Title: Caenorhabditis elegans chat-1 (CDC50 family protein chat-1)

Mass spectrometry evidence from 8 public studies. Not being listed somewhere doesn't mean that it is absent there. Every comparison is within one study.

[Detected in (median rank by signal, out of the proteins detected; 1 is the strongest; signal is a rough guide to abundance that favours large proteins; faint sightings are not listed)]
  whole organism | rank 2600 of 5300 (1 study)
  whole body | rank 2600 of 5200 (3 studies, 2600 to 3400)
  L4 larva | rank 3200 of 6000 (1 study)
  young adult | rank 3600 of 5400 (1 study)
  whole animal | rank 4000 of 6000 (1 study)

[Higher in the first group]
  day 15 vs day 1 of adulthood, wild type, in whole adult C. elegans worms: 2.9× (n=4)